== Trypanosoma cruzi TCDM_08678 (Uncharacterized protein) ==

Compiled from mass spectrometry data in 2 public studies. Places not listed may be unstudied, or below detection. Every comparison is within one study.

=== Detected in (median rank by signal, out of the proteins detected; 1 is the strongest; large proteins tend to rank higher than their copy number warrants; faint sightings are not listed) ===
- cultured cells — #600 of 3400 (2 studies, 240 to 960)
- cultured cells (Trypanosoma cruzi with Rattus norvegicus) — #1600 of 3100 (1 study)

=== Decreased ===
- amastigotes vs epimastigotes, in Trypanosoma cruzi Sylvio X10 amastigotes purified from infected H9-C2 cardiomyocyte cultures vs Trypanosoma cruzi Sylvio X10 epimastigotes from axenic culture: 2.4-fold (n=4)